Title: Actin gamma 1 (ACTG1), Equus caballus [F7A5E3]

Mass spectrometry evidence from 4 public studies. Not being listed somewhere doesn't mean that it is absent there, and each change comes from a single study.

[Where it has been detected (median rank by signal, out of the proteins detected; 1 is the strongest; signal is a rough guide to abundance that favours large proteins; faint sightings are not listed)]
myofibroblasts: rank 1 of 3200 (1 study)
superficial digital flexor tendon: rank 64 of 4600 (1 study)
common digital extensor tendon: rank 68 of 3800 (1 study)
seminal plasma: rank 34 of 550 (1 study)
deep digital flexor tendon: rank 95 of 3900 (1 study)
right atrium: rank 380 of 4800 (1 study)
left atrium: rank 510 of 4500 (1 study)
right ventricle: rank 530 of 4600 (1 study)
left ventricle: rank 550 of 4500 (1 study)

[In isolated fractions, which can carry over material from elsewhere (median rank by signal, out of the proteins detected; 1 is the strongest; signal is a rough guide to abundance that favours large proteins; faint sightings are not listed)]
endometrial mesenchymal stem cells, culture medium: rank 2 of 230 (1 study)
myofibroblasts, culture medium: rank 6 of 610 (1 study)
co-culture, culture medium: rank 10 of 600 (1 study)